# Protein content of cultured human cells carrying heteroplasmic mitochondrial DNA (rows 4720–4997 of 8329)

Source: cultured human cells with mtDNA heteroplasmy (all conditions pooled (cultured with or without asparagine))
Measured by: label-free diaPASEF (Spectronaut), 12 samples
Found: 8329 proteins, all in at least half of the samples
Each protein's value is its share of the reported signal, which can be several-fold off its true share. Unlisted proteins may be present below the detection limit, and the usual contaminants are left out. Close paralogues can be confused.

Gene,Protein id,Name,Share (ppm)
DMTN,Q08495,Dematin,22
NOL7,Q9UMY1,U3 small nucleolar RNA-associated protein NOL7,22
PARP14,Q460N5,Protein mono-ADP-ribosyltransferase PARP14,22
ARMC9,Q7Z3E5,LisH domain-containing protein ARMC9,22
PCF11,A0A8I5KX04,PCF11 cleavage and polyadenylation factor subunit,21
ANAPC16,Q96DE5,Anaphase-promoting complex subunit 16,21
POLD4,Q9HCU8,DNA polymerase delta subunit 4,21
IST1,P53990,IST1 homolog,21
COX10,Q12887,"Protoheme IX farnesyltransferase, mitochondrial",21
KIF20A,O95235,Kinesin-like protein KIF20A,21
CLN5,O75503,Bis(monoacylglycero)phosphate synthase CLN5,21
MTM1,Q13496,Myotubularin,21
TRUB1,Q8WWH5,Pseudouridylate synthase TRUB1,21
Q53F10,Q53F10,UV excision repair protein RAD23,21
NDUFV1,P49821,"NADH dehydrogenase [ubiquinone] flavoprotein 1, mitochondrial",21
LYRM2,Q9NU23,LYR motif-containing protein 2,21
PRKCD,Q05655,Protein kinase C delta type,21
B7Z4U9,B7Z4U9,Calpastatin,21
GSDMD,P57764,Gasdermin-D,21
MED22,Q15528,Mediator of RNA polymerase II transcription subunit 22,21
AIFM2,Q9BRQ8,Ferroptosis suppressor protein 1,21
TMEM97,Q5BJF2,Sigma intracellular receptor 2,21
TTYH3,Q9C0H2,Protein tweety homolog 3,21
MTFP1,Q9UDX5,Mitochondrial fission process protein 1,21
SLC2A6,Q9UGQ3,"Solute carrier family 2, facilitated glucose transporter member 6",21
CERS5,Q8N5B7,Ceramide synthase 5,21
ERBB2,P04626,Receptor tyrosine-protein kinase erbB-2,21
REEP4,Q9H6H4,Receptor expression-enhancing protein 4,21
POLA2,Q14181,DNA polymerase alpha subunit B,21
PIN4,Q9Y237,Peptidyl-prolyl cis-trans isomerase NIMA-interacting 4,21
UBTD1,Q9HAC8,Ubiquitin domain-containing protein 1,21
RABGGTB,P53611,Geranylgeranyl transferase type-2 subunit beta,21
NAV1,A0A8I5KSE4,Neuron navigator 1,21
SARAF,Q96BY9,Store-operated calcium entry-associated regulatory factor,21
MROH1,Q8NDA8,Maestro heat-like repeat-containing protein family member 1,21
PEX12,O00623,Peroxisome assembly protein 12,21
THAP12,O43422,52 kDa repressor of the inhibitor of the protein kinase,21
C15orf40,Q8WUR7,UPF0235 protein C15orf40,21
B3KY45,B3KY45,"cDNA FLJ46818 fis, clone TRACH3038399, highly similar to Eukaryotic translation initiation factor2-alpha kinase 3",21
GAK,O14976,Cyclin-G-associated kinase,21
METTL2B,Q6P1Q9,tRNA N(3)-cytidine methyltransferase METTL2B,21
EPHB4,P54760,Ephrin type-B receptor 4,21
FAM83G,A6ND36,Protein FAM83G,21
LRSAM1,Q6UWE0,E3 ubiquitin-protein ligase LRSAM1,21
ELOVL7,A1L3X0,Very long chain fatty acid elongase 7,21
GORAB,Q5T7V8,RAB6-interacting golgin,21
C2orf49,Q9BVC5,Ashwin,21
IRGQ,Q8WZA9,Immunity-related GTPase family Q protein,21
ATG5,Q9H1Y0,Autophagy protein 5,21
SPG7,Q9UQ90,Mitochondrial inner membrane m-AAA protease component paraplegin,21
MB21D2,Q8IYB1,Nucleotidyltransferase MB21D2,21
MTMR2,Q13614,"Phosphatidylinositol-3,5-bisphosphate 3-phosphatase MTMR2",21
NPRL2,Q8WTW4,GATOR1 complex protein NPRL2,21
SYF2,O95926,Pre-mRNA-splicing factor SYF2,21
ROCK1,Q13464,Rho-associated protein kinase 1,21
PLEKHA3,Q9HB20,Pleckstrin homology domain-containing family A member 3,21
TCF20,Q9UGU0,Transcription factor 20,21
SORL1,A0A024R3H2,Sortilin-related receptor,21
ATP11C,Q8NB49,Phospholipid-transporting ATPase IG,21
PTPRG,P23470,Receptor-type tyrosine-protein phosphatase gamma,21
DIAPH2,O60879,Protein diaphanous homolog 2,21
EMC8,O43402,ER membrane protein complex subunit 8,21
SCARB1,Q8WTV0,Scavenger receptor class B member 1,21
NUDT16,Q96DE0,U8 snoRNA-decapping enzyme,21
CDK4,P11802,Cyclin-dependent kinase 4,21
NDUFAF1,Q9Y375,"Complex I intermediate-associated protein 30, mitochondrial",21
ATAD5,Q96QE3,ATPase family AAA domain-containing protein 5,21
RIMOC1,A6NDU8,RAB7A-interacting MON1-CCZ1 complex subunit 1,21
TAF12,Q16514,Transcription initiation factor TFIID subunit 12,21
OTX2,P32243,Homeobox protein OTX2,21
PRKAB2,O43741,5'-AMP-activated protein kinase subunit beta-2,21
RPS6KA1,Q15418,Ribosomal protein S6 kinase alpha-1,21
DIP2A,Q14689,Disco-interacting protein 2 homolog A,21
PAFAH2,Q99487,"Platelet-activating factor acetylhydrolase 2, cytoplasmic",21
SENP1,Q9P0U3,Sentrin-specific protease 1,21
RGP1,Q92546,RAB6A-GEF complex partner protein 2,21
RAMAC,Q9BTL3,RNA guanine-N7 methyltransferase activating subunit,21
MDGA1,Q8NFP4,MAM domain-containing glycosylphosphatidylinositol anchor protein 1,21
GPATCH4,Q5T3I0,G patch domain-containing protein 4,21
MNAT1,P51948,CDK-activating kinase assembly factor MAT1,21
VPS37B,Q9H9H4,Vacuolar protein sorting-associated protein 37B,21
MARK2,Q7KZI7,Serine/threonine-protein kinase MARK2,21
CCBE1,Q6UXH8,Collagen and calcium-binding EGF domain-containing protein 1,21
ACOX1,A0A024R8L7,Acyl-coenzyme A oxidase,21
PTRHD1,Q6GMV3,Putative peptidyl-tRNA hydrolase PTRHD1,21
PLK1,P53350,Serine/threonine-protein kinase PLK1,21
RNF113A,O15541,E3 ubiquitin-protein ligase RNF113A,21
STEEP1,Q9H5V9,STING ER exit protein,21
CLU,P10909,Clusterin,21
GPALPP1,Q8IXQ4,GPALPP motifs-containing protein 1,21
AP4S1,Q9Y587,AP-4 complex subunit sigma-1,21
NEO1,Q92859,Neogenin,21
CNRIP1,Q96F85,CB1 cannabinoid receptor-interacting protein 1,21
TMEM231,Q9H6L2,Transmembrane protein 231,21
RECK,O95980,Reversion-inducing cysteine-rich protein with Kazal motifs,21
PIP4K2C,Q8TBX8,Phosphatidylinositol 5-phosphate 4-kinase type-2 gamma,21
TAF9,Q16594,Transcription initiation factor TFIID subunit 9,21
IMUP,Q9GZP8,Immortalization up-regulated protein,21
ARFGEF1,Q9Y6D6,Brefeldin A-inhibited guanine nucleotide-exchange protein 1,21
EZH2,Q15910,Histone-lysine N-methyltransferase EZH2,20
NMD3,Q96D46,60S ribosomal export protein NMD3,20
ZNRD2,O60232,Protein ZNRD2,20
RNF126,Q9BV68,E3 ubiquitin-protein ligase RNF126,20
EGLN1,Q9GZT9,Egl nine homolog 1,20
DCUN1D3,Q8IWE4,DCN1-like protein 3,20
POSTN,Q15063,Periostin,20
GXYLT1,Q4G148,Glucoside xylosyltransferase 1,20
TRIT1,Q9H3H1,tRNA dimethylallyltransferase,20
RANBP10,Q6VN20,Ran-binding protein 10,20
CCDC51,Q96ER9,Mitochondrial potassium channel,20
NINJ1,Q92982,Ninjurin-1,20
APTX,Q7Z2E3,Aprataxin,20
KYAT3,Q6YP21,Kynurenine--oxoglutarate transaminase 3,20
TRAPPC2/TRAPPC2B,P0DI81,Trafficking protein particle complex subunit 2,20
KIF3A,Q9Y496,Kinesin-like protein KIF3A,20
IKBKG,C9J2V2,Inhibitor of nuclear factor kappa B kinase regulatory subunit gamma,20
PAXBP1,Q9Y5B6,PAX3- and PAX7-binding protein 1,20
OSMR,Q99650,Oncostatin-M-specific receptor subunit beta,20
BRAT1,Q6PJG6,Integrator complex assembly factor BRAT1,20
ARHGEF12,Q9NZN5,Rho guanine nucleotide exchange factor 12,20
SLC25A17,O43808,Peroxisomal membrane protein PMP34,20
IKBKB,O14920,Inhibitor of nuclear factor kappa-B kinase subunit beta,20
SRFBP1,Q8NEF9,Serum response factor-binding protein 1,20
RASA3,Q14644,Ras GTPase-activating protein 3,20
PPCS,Q9HAB8,Phosphopantothenate--cysteine ligase,20
SLC38A1,Q9H2H9,Sodium-coupled neutral amino acid symporter 1,20
CARD19,Q96LW7,Caspase recruitment domain-containing protein 19,20
OSGEPL1,Q9H4B0,"tRNA N6-adenosine threonylcarbamoyltransferase, mitochondrial",20
EMC7,Q9NPA0,Endoplasmic reticulum membrane protein complex subunit 7,20
ADISSP,Q9GZN8,Adipose-secreted signaling protein,20
DOHH,Q9BU89,Deoxyhypusine hydroxylase,20
SETD2,Q9BYW2,Histone-lysine N-methyltransferase SETD2,20
UBE2A,A0A0D9SG71,Ubiquitin conjugating enzyme E2 A,20
TGFB1,P01137,Transforming growth factor beta-1 proprotein,20
ERI1,Q8IV48,3'-5' exoribonuclease 1,20
MLST8,Q9BVC4,Target of rapamycin complex subunit LST8,20
STK4,Q13043,Serine/threonine-protein kinase 4,20
TCF25,Q9BQ70,Ribosome quality control complex subunit TCF25,20
FOXO3,O43524,Forkhead box protein O3,20
ATP9A,O75110,Probable phospholipid-transporting ATPase IIA,20
NEK9,Q8TD19,Serine/threonine-protein kinase Nek9,20
LDB1,Q86U70,LIM domain-binding protein 1,20
COQ10B,Q9H8M1,"Coenzyme Q-binding protein COQ10 homolog B, mitochondrial",20
HIRA,P54198,Protein HIRA,20
TRIM3,O75382,Tripartite motif-containing protein 3,20
BTK,Q06187,Tyrosine-protein kinase BTK,20
RXRB,P28702,Retinoic acid receptor RXR-beta,20
CHDH,Q8NE62,"Choline dehydrogenase, mitochondrial",20
CDC42EP3,Q9UKI2,Cdc42 effector protein 3,20
WDR55,Q9H6Y2,WD repeat-containing protein 55,20
FBXO22,Q8NEZ5,F-box only protein 22,20
DCUN1D5,Q9BTE7,DCN1-like protein 5,20
NRF1,Q16656,Nuclear respiratory factor 1,20
GEMIN6,Q8WXD5,Gem-associated protein 6,20
TOR3A,Q9H497,Torsin-3A,20
SSH1,Q8WYL5,Protein phosphatase Slingshot homolog 1,20
EFR3A,Q14156,Protein EFR3 homolog A,20
B4DNL3,B4DNL3,"cDNA FLJ53145, highly similar to Ankycorbin",20
ARHGEF11,O15085,Rho guanine nucleotide exchange factor 11,20
PDZD8,Q8NEN9,PDZ domain-containing protein 8,20
YEATS2,Q9ULM3,YEATS domain-containing protein 2,20
DUS3L,Q96G46,tRNA-dihydrouridine(47) synthase [NAD(P)(+)]-like,20
MINDY3,Q9H8M7,Ubiquitin carboxyl-terminal hydrolase MINDY-3,20
CBL,P22681,E3 ubiquitin-protein ligase CBL,20
BUD23,O43709,18S rRNA (guanine-N(7))-methyltransferase,20
MRPL18,Q9H0U6,Large ribosomal subunit protein uL18m,20
WDR48,Q8TAF3,WD repeat-containing protein 48,20
RPUSD2,Q8IZ73,Pseudouridylate synthase RPUSD2,20
PTPN2,P17706,Tyrosine-protein phosphatase non-receptor type 2,20
CHD9,Q3L8U1,Chromodomain-helicase-DNA-binding protein 9,20
PIP4P2,Q8N4L2,"Type 2 phosphatidylinositol 4,5-bisphosphate 4-phosphatase",20
AGPAT2,O15120,1-acyl-sn-glycerol-3-phosphate acyltransferase beta,20
CEBPB,P17676,CCAAT/enhancer-binding protein beta,20
SHISA4,Q96DD7,Protein shisa-4,20
TSR2,Q969E8,Pre-rRNA-processing protein TSR2 homolog,20
DNAJC15,Q9Y5T4,DnaJ homolog subfamily C member 15,20
GPR107,Q5VW38,Protein GPR107,20
CDK5RAP2,Q96SN8,CDK5 regulatory subunit-associated protein 2,20
CGREF1,Q99674,Cell growth regulator with EF hand domain protein 1,20
ZNF444,Q8N0Y2,Zinc finger protein 444,20
HOMER3,Q9NSC5,Homer protein homolog 3,20
TDRD7,Q8NHU6,Tudor domain-containing protein 7,20
PHF2,O75151,Lysine-specific demethylase PHF2,20
KIF15,Q9NS87,Kinesin-like protein KIF15,20
CCNL1,Q9UK58,Cyclin-L1,20
ALDH3B1,P43353,Aldehyde dehydrogenase family 3 member B1,20
BEND7,Q8N7W2,BEN domain-containing protein 7,20
NR3C1,P04150,Glucocorticoid receptor,20
ACSL5,Q9ULC5,Long-chain-fatty-acid--CoA ligase 5,20
ITPR1,Q14643,"Inositol 1,4,5-trisphosphate-gated calcium channel ITPR1",20
TMEM167B,Q9NRX6,Protein kish-B,20
RAB24,Q969Q5,Ras-related protein Rab-24,20
RAI1,Q7Z5J4,Retinoic acid-induced protein 1,20
PAGE5,Q96GU1,P antigen family member 5,20
TMEM120A,Q9BXJ8,Transmembrane protein 120A,20
FYN,P06241,Tyrosine-protein kinase Fyn,20
RFLNB,Q8N5W9,Refilin-B,20
DSN1,Q9H410,Kinetochore-associated protein DSN1 homolog,20
LZTS2,Q9BRK4,Leucine zipper putative tumor suppressor 2,20
NOSIP,Q9Y314,Nitric oxide synthase-interacting protein,19
PIGO,Q8TEQ8,"GPI ethanolamine phosphate transferase 3, catalytic subunit",19
RPS6KA4,O75676,Ribosomal protein S6 kinase alpha-4,19
SRGAP1,Q7Z6B7,SLIT-ROBO Rho GTPase-activating protein 1,19
PLRG1,O43660,Pleiotropic regulator 1,19
FAM3A,P98173,Protein FAM3A,19
DNMBP,Q6XZF7,Dynamin-binding protein,19
CD63,P08962,CD63 antigen,19
PRPSAP1,Q14558,Phosphoribosyl pyrophosphate synthase-associated protein 1,19
CKAP2L,Q8IYA6,Cytoskeleton-associated protein 2-like,19
ZNF24,P17028,Zinc finger protein 24,19
BUD13,Q9BRD0,BUD13 homolog,19
LYRM4,Q9HD34,LYR motif-containing protein 4,19
CDYL,Q9Y232,Chromodomain Y-like protein,19
HASPIN,Q8TF76,Serine/threonine-protein kinase haspin,19
CEP85,Q6P2H3,Centrosomal protein of 85 kDa,19
SCD,O00767,Stearoyl-CoA desaturase,19
PARP2,Q9UGN5,Poly [ADP-ribose] polymerase 2,19
FBXL20,Q96IG2,F-box/LRR-repeat protein 20,19
CBX6,O95503,Chromobox protein homolog 6,19
MCUR1,Q96AQ8,Mitochondrial calcium uniporter regulator 1,19
ARHGAP10,A1A4S6,Rho GTPase-activating protein 10,19
TK1,P04183,"Thymidine kinase, cytosolic",19
DOLPP1,Q86YN1,Dolichyldiphosphatase 1,19
KLC4,Q9NSK0,Kinesin light chain 4,19
INAFM2,P0DMQ5,Putative transmembrane protein INAFM2,19
RNF114,Q9Y508,E3 ubiquitin-protein ligase RNF114,19
LRRN1,Q6UXK5,Leucine-rich repeat neuronal protein 1,19
CDC123,O75794,Translation initiation factor eIF2 assembly protein,19
USP20,Q9Y2K6,Ubiquitin carboxyl-terminal hydrolase 20,19
PCBD1,P61457,Pterin-4-alpha-carbinolamine dehydratase,19
APIP,Q96GX9,Methylthioribulose-1-phosphate dehydratase,19
EMB,Q6PCB8,Embigin,19
VEZF1,Q14119,Vascular endothelial zinc finger 1,19
ZFPL1,O95159,Zinc finger protein-like 1,19
EML1,O00423,Echinoderm microtubule-associated protein-like 1,19
DDX59,Q5T1V6,Probable ATP-dependent RNA helicase DDX59,19
SGF29,Q96ES7,SAGA-associated factor 29,19
C6orf47,O95873,Uncharacterized protein C6orf47,19
RPA2,P15927,Replication protein A 32 kDa subunit,19
DNAH12,E9PG32,Dynein axonemal heavy chain 12,19
RAB31,Q13636,Ras-related protein Rab-31,19
NEK1,Q96PY6,Serine/threonine-protein kinase Nek1,19
REXO4,Q9GZR2,RNA exonuclease 4,19
SMAD4,Q13485,Mothers against decapentaplegic homolog 4,19
CEP112,Q8N8E3,Centrosomal protein of 112 kDa,19
ANKIB1,Q9P2G1,Ankyrin repeat and IBR domain-containing protein 1,19
UBE2R2,Q712K3,Ubiquitin-conjugating enzyme E2 R2,19
ASF1A,Q9Y294,Histone chaperone ASF1A,19
EVI5,O60447,Ecotropic viral integration site 5 protein homolog,19
BCOR-RARA,E3UVQ2,BCL6 corepressor/retinoic acid receptor alpha fusion protein,19
SLC7A6,Q92536,Y+L amino acid transporter 2,19
PPL,O60437,Periplakin,19
DHX34,Q14147,Probable ATP-dependent RNA helicase DHX34,19
PSEN1,A0A218KGN3,Presenilin,19
BRPF3,Q9ULD4,Bromodomain and PHD finger-containing protein 3,19
HSPB8,Q9UJY1,Heat shock protein beta-8,19
ATG4B,Q9Y4P1,Cysteine protease ATG4B,19
ATP8B1,O43520,Phospholipid-transporting ATPase IC,19
SERPINE2,P07093,Glia-derived nexin,19
JMJD1C,Q15652,Probable JmjC domain-containing histone demethylation protein 2C,19
RAD23A,P54725,UV excision repair protein RAD23 homolog A,19
ABHD16A,O95870,Phosphatidylserine lipase ABHD16A,19
NOLC1,Q14978,Nucleolar and coiled-body phosphoprotein 1,19
CYFIP2,Q96F07,Cytoplasmic FMR1-interacting protein 2,19
Q7L7W2,Q7L7W2,Serine/threonine-protein phosphatase 2A 56 kDa regulatory subunit,19
C1GALT1,Q9NS00,Glycoprotein-N-acetylgalactosamine 3-beta-galactosyltransferase 1,19
ARPC1A,Q92747,Actin-related protein 2/3 complex subunit 1A,19
QTRT1,Q9BXR0,Queuine tRNA-ribosyltransferase catalytic subunit 1,19
LRRC8C,Q8TDW0,Volume-regulated anion channel subunit LRRC8C,19
LYPLA2,O95372,Acyl-protein thioesterase 2,19
MIF4GD,A9UHW6,MIF4G domain-containing protein,19
B8XCX8,B8XCX8,EPC1/ASXL2b fusion protein,19
PTP4A2,Q12974,Protein tyrosine phosphatase type IVA 2,19
GMPR2,Q9P2T1,GMP reductase 2,19
MED8,Q96G25,Mediator of RNA polymerase II transcription subunit 8,19
GPN1,Q9HCN4,GPN-loop GTPase 1,19
PLD2,O14939,Phospholipase D2,19
SNAP29,O95721,Synaptosomal-associated protein 29,19